## ZNF350, Zinc finger protein 350 in Homo sapiens

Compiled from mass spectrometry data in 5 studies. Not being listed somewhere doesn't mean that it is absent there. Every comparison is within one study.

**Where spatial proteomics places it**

- nucleus; NCI-H1975 cells, NCI-H727 cells

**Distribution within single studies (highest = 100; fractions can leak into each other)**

- HCC1937 cells 100, MDA-MB-453 cells 71, MDA-MB-468 cells 70, HCC2157 cells 69, down to MDA-MB-231 cells 50
- RPMI-8402 cells 100, MHH-CALL-4 cells 72, COG-LL-319h cells 67, MHH-CALL-3 cells 65, down to Jurkat cells 20

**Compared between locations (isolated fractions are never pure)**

- Homo sapiens CD4+ T cells; nucleus vs cytosol, resting cells: 2.2-fold higher (n=3)

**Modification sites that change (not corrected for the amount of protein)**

- T283 phosphorylation (Q9GZX5): human PANC-1 pancreatic carcinoma cells; vvDD-IL2 vaccinia virus infection vs mock: 1.3-fold lower (n=4)